Staphylococcus aureus SAUSA300_0779, Phage protein

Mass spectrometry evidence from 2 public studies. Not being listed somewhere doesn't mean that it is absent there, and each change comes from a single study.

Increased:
- growth in milk vs growth on bovine serum, in Staphylococcus aureus JE2 (MRSA) cultures grown on agar: quantified only in Milk (n=5)

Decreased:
- 6 µM L15 (5 h) vs DMSO, in Staphylococcus aureus USA300 Lac (JE2) cells: 3.4× (n=4)
- growth on bovine serum vs growth on BHI, in Staphylococcus aureus JE2 (MRSA) cultures grown on agar: quantified only in BHI (n=5)
- growth in milk vs growth on BHI, in Staphylococcus aureus JE2 (MRSA) cultures grown on agar: 2.7× (n=5)